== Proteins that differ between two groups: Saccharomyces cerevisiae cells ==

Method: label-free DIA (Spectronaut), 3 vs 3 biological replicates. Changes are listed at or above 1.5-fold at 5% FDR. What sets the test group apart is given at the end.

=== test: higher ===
symbol,protein,fold,q
PDR12,ATP-dependent permease PDR12,24×,3e-05
AAH1,Adenine deaminase,18×,0.0004
YLR413W,Cell membrane protein YLR413W,10×,0.004
CPA1,Carbamoyl phosphate synthase arginine-specific small chain,8.9×,0.003
OGG1,N-glycosylase/DNA lyase,7.5×,0.01
FUI1,Uridine permease,6.9×,0.001
FAR1,Cyclin-dependent kinase inhibitor FAR1,6.4×,0.04
YMR122W-A,Uncharacterized endoplasmic reticulum membrane protein YMR122W-A,6.2×,0.04
ADF1,Antisense of depressing factor protein 1,5.9×,0.02
YNR061C,Uncharacterized vacuolar membrane protein YNR061C,5.5×,0.001
THI7,Thiamine transporter,5.3×,0.01
TPO2,Polyamine transporter 2,5.2×,0.01
FCY2,Purine-cytosine permease FCY2,4.8×,0.0004
NRT1,Nicotinamide riboside transporter 1,4.6×,0.01
HXT1,Low-affinity glucose transporter HXT1,4.2×,0.02
HIP1,Histidine permease,4×,0.0006
BUD20,Bud site selection protein 20,3.9×,0.0004
PHO84,Inorganic phosphate transporter PHO84,3.8×,0.0004
STE2,Pheromone alpha factor receptor,3.3×,0.002
ENA2,Sodium/potassium exporting P-type ATPase 2,3.2×,0.0004
PRM5,Pheromone-regulated membrane protein 5,3.1×,0.03
TOD6,Transcriptional regulatory protein TOD6,3.1×,0.0005
GPP2,Glycerol-1-phosphate phosphohydrolase 2,3×,0.0002
GLY1,Low specificity L-threonine aldolase,3×,0.0004
STE6,Alpha-factor-transporting ATPase,2.9×,0.006
DRE2,Fe-S cluster assembly protein DRE2,2.9×,0.0004
ITR1,Myo-inositol transporter 1,2.8×,0.006
YBR238C,"RNA-binding protein RMD9-like, mitochondrial",2.8×,0.02
NAF1,H/ACA ribonucleoprotein complex non-core subunit NAF1,2.7×,0.01
"DUR1,2",Urea amidolyase,2.7×,0.02
TNA1,High-affinity nicotinic acid transporter,2.6×,0.01
AIR1,Protein AIR1,2.6×,0.02
UTH1,Probable secreted beta-glucosidase UTH1,2.5×,0.03
MKT1,Post-transcriptional regulator MKT1,2.4×,0.004
GIS3,Protein GIS3,2.4×,0.03
MLF3,Protein MLF3,2.4×,0.04
AUR1,Inositol phosphorylceramide synthase catalytic subunit AUR1,2.4×,0.03
SED1,Cell wall protein SED1,2.4×,0.05
SLX5,E3 ubiquitin-protein ligase complex SLX5-SLX8 subunit SLX5,2.4×,0.03
GZF3,Protein GZF3,2.3×,0.02
SDA1,Protein SDA1,2.3×,0.003
RPF1,Ribosome production factor 1,2.2×,0.001
NOG2,Nucleolar GTP-binding protein 2,2.2×,0.0004
DBP2,ATP-dependent RNA helicase DBP2,2.2×,0.007
REX4,RNA exonuclease 4,2.2×,0.008
ITR2,Myo-inositol transporter 2,2.2×,0.01
GIP3,GLC7-interacting protein 3,2.2×,0.002
ALB1,Ribosome biogenesis protein ALB1,2.1×,0.02
NOP4,Nucleolar protein 4,2.1×,0.0005
PNO1,Pre-rRNA-processing protein PNO1,2.1×,0.0004
SFK1,Protein SFK1,2.1×,0.04
NOG1,Nucleolar GTP-binding protein 1,2×,0.0005
YLR363W-A,Uncharacterized protein YLR363W-A,2×,0.02
GPP1,Glycerol-1-phosphate phosphohydrolase 1,2×,0.03
TOS7,Uncharacterized membrane protein TOS7,2×,0.006
MRD1,Multiple RNA-binding domain-containing protein 1,2×,0.002
NSA2,Ribosome biogenesis protein NSA2,2×,0.006
THI4,Thiamine thiazole synthase,2×,0.03
ECM1,Shuttling pre-60S factor ECM1,1.9×,0.003
REI1,Cytoplasmic 60S subunit biogenesis factor REI1,1.9×,0.003
IFH1,Protein IFH1,1.9×,0.03
ALK1,Serine/threonine-protein kinase Haspin homolog ALK1,1.9×,0.04
CHS3,Chitin synthase 3,1.9×,0.02
FYV7,rRNA-processing protein FYV7,1.9×,0.02
NRP1,Putative RNA-binding protein involved in heterochromatin assembly,1.8×,0.008
TMA16,Translation machinery-associated protein 16,1.8×,0.02
PUN1,Protein PUN1,1.8×,0.01
SOK2,Protein SOK2,1.8×,0.03
NCS6,Cytoplasmic tRNA 2-thiolation protein 1,1.8×,0.02
DBP7,ATP-dependent RNA helicase DBP7,1.8×,0.006
YOR283W,Broad-specificity phosphatase YOR283W,1.8×,0.006
BUD23,18S rRNA (guanine(1575)-N(7))-methyltransferase,1.8×,0.002
GNP1,High-affinity glutamine permease,1.8×,0.008
DHR2,Probable ATP-dependent RNA helicase DHR2,1.8×,0.01
RMT2,Protein arginine N-methyltransferase 2,1.8×,0.003
LYP1,Lysine-specific permease,1.8×,0.03
PXR1,Protein PXR1,1.8×,0.02
PDR5,Pleiotropic ABC efflux transporter of multiple drugs,1.8×,0.006
PDE2,"3',5'-cyclic-nucleotide phosphodiesterase 2",1.7×,0.003
YEF3,Elongation factor 3A,1.7×,0.001
RRP36,rRNA biogenesis protein RRP36,1.7×,0.01
HCA4,ATP-dependent RNA helicase HCA4,1.7×,0.003
RLP7,Ribosome biogenesis protein RLP7,1.7×,0.003
DCW1,"Mannan endo-1,6-alpha-mannosidase DCW1",1.7×,0.03
MAE1,"NAD-dependent malic enzyme, mitochondrial",1.7×,0.0009
GDH1,NADP-specific glutamate dehydrogenase 1,1.7×,0.02
FKS1,"1,3-beta-glucan synthase component FKS1",1.7×,0.02
SNQ2,Protein SNQ2,1.7×,0.005
KTR6,Mannosyltransferase KTR6,1.7×,0.05
FLC1,Flavin carrier protein 1,1.7×,0.04
RSN1,Uncharacterized protein RSN1,1.7×,0.003
BMS1,Ribosome biogenesis protein BMS1,1.7×,0.002
SQT1,Ribosome assembly protein SQT1,1.7×,0.006
ENP2,Ribosome biogenesis protein ENP2,1.7×,0.006
ENP1,Essential nuclear protein 1,1.7×,0.004
YJL133C-A,Uncharacterized protein YJL133C-A,1.6×,0.02
DRS1,ATP-dependent RNA helicase DRS1,1.6×,0.004
PDR15,ATP-dependent permease PDR15,1.6×,0.03
SLX9,Ribosome biogenesis protein SLX9,1.6×,0.005
VTS1,RNA-binding protein VTS1,1.6×,0.02
RAD51,DNA repair protein RAD51,1.6×,0.02
UTP14,U3 small nucleolar RNA-associated protein 14,1.6×,0.005
IMP4,U3 small nucleolar ribonucleoprotein protein IMP4,1.6×,0.02
SAT4,Serine/threonine-protein kinase HAL4/SAT4,1.6×,0.05
SRP40,Suppressor protein SRP40,1.6×,0.006
YIL002W-A,Uncharacterized protein YIL002W-A,1.6×,0.04
RLP24,Ribosome biogenesis protein RLP24,1.6×,0.009
NOP12,Nucleolar protein 12,1.6×,0.006
BUL2,Ubiquitin ligase-binding protein BUL2,1.6×,0.04
GPD2,"Glycerol-3-phosphate dehydrogenase [NAD(+)] 2, mitochondrial",1.6×,0.04
RRP12,Ribosomal RNA-processing protein 12,1.6×,0.02
SPB1,27S pre-rRNA (guanosine(2922)-2'-O)-methyltransferase,1.6×,0.006
UTP10,U3 small nucleolar RNA-associated protein 10,1.6×,0.02
SRO9,RNA-binding protein SRO9,1.5×,0.003
DIM1,Dimethyladenosine transferase,1.5×,0.008
ADH6,NADP-dependent alcohol dehydrogenase 6,1.5×,0.006
NSR1,Nuclear localization sequence-binding protein,1.5×,0.03
UTP18,U3 small nucleolar RNA-associated protein 18,1.5×,0.02
LYS4,"Homoaconitase, mitochondrial",1.5×,0.03
RSA4,Ribosome assembly protein 4,1.5×,0.003
RPA135,DNA-directed RNA polymerase I subunit RPA135,1.5×,0.008
PUF6,Pumilio homology domain family member 6,1.5×,0.02
DED1,ATP-dependent RNA helicase DED1,1.5×,0.003
RPF2,Ribosome biogenesis protein RPF2,1.5×,0.02
FAL1,ATP-dependent RNA helicase FAL1,1.5×,0.02
NMD3,60S ribosomal export protein NMD3,1.5×,0.03
LRP1,Exosome complex protein LRP1,1.5×,0.02
IPI1,Pre-rRNA-processing protein IPI1,1.5×,0.03
PHO90,Low-affinity phosphate transporter PHO90,1.5×,0.02
UTP6,U3 small nucleolar RNA-associated protein 6,1.5×,0.03
RRP8,25S rRNA (adenine(645)-N(1))-methyltransferase,1.5×,0.01
DBP8,ATP-dependent RNA helicase DBP8,1.5×,0.01

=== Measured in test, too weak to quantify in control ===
gene_name,description,replicates_detected
MCH5,Riboflavin transporter MCH5,3/3

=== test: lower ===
gene,protein_name,fold,q
RGI2,Respiratory growth induced protein 2,43×,0.02
KNS1,Dual specificity protein kinase KNS1,29×,0.0004
SPG4,Stationary phase protein 4,22×,0.03
GRE1,Protein GRE1,13×,0.02
TMA10,Translation machinery-associated protein 10,11×,0.01
SPO24,Sporulation protein 24,7.9×,0.02
JEN1,Carboxylic acid transporter protein homolog,7.4×,0.004
ARN2,Siderophore iron transporter ARN2,4.4×,0.04
PRM4,Pheromone-regulated membrane protein 4,3.8×,0.002
STL1,Sugar transporter STL1,3.7×,0.03
HBT1,Protein HBT1,3.4×,0.0009
MDH2,"Malate dehydrogenase, cytoplasmic",3.3×,0.04
CSR2,Transcription factor CSR2,3.1×,0.0006
FRE3,Ferric reductase transmembrane component 3,2.5×,0.009
FBP1,"Fructose-1,6-bisphosphatase",2.2×,0.03
AZF1,Transcription factor AZF1,2×,0.01
CIT2,"Citrate synthase, peroxisomal",2×,0.02
VHT1,Vitamin H transporter,1.9×,0.05
STF2,ATPase-stabilizing factor 15 kDa protein,1.8×,0.0009
ERD2,ER lumen protein-retaining receptor,1.7×,0.02
TOM6,Mitochondrial import receptor subunit TOM6,1.7×,0.04
MBR1,Mitochondrial biogenesis regulation protein 1,1.6×,0.006
NNK1,Nitrogen network kinase 1,1.6×,0.04
HXT7,High-affinity hexose transporter HXT7,1.6×,0.04
PCK1,Phosphoenolpyruvate carboxykinase (ATP),1.6×,0.04
YDR262W,FAS1 domain-containing protein YDR262W,1.5×,0.02
IGO2,mRNA stability protein IGO2,1.5×,0.01
IGD1,Inhibitor of glycogen debranching 1,1.5×,0.03
GAT1,Transcriptional regulatory protein GAT1,1.5×,0.03

The comparison: 30 min recovery vs YPE growth, wild type. Wild-type yeast grown in rich ethanol medium (YPE) were compared with the same cells 30 minutes after transfer to glucose. This switch ends gluconeogenesis, and the GID E3 ubiquitin ligase then targets gluconeogenic enzymes such as fructose-1,6-bisphosphatase for degradation. Whole-cell lysates were measured by label-free data-independent acquisition.

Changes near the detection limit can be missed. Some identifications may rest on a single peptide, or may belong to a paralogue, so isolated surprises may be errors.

The gluconeogenic enzymes FBP1, MDH2 and PCK1 and the carboxylic acid transporter JEN1 are already lower after 30 minutes. The low-affinity glucose transporter HXT1 rises, together with several nutrient permeases including FUI1, FCY2, PHO84 and HIP1.